# rps7, 40S ribosomal protein S7 in Xenopus tropicalis

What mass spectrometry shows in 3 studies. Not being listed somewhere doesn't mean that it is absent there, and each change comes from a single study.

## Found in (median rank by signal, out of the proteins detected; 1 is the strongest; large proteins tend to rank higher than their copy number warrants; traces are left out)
* toe tip	#230 of 2300 (1 study)
* back skin	#290 of 2100 (1 study)
* toe tip with claw	#340 of 2100 (1 study)
* embryo	#340 of 1900 (1 study)

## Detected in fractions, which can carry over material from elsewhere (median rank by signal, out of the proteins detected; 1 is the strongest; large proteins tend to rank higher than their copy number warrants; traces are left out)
* skin, stratum corneum	#330 of 1200 (1 study)